**A0A0D9SDV2 (Large ribosomal subunit protein uL30) in Chlorocebus sabaeus**

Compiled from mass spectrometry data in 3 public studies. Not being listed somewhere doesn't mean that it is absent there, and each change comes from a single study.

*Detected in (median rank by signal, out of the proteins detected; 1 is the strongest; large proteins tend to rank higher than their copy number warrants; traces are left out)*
COS-7 cells  #160 of 7900 (1 study)
Vero E6 cells (Chlorocebus sabaeus with Severe acute respiratory syndrome coronavirus 2)  #2800 of 5300 (2 studies, 2100 to 3400)
Vero E6 cells  #3800 of 6100 (1 study)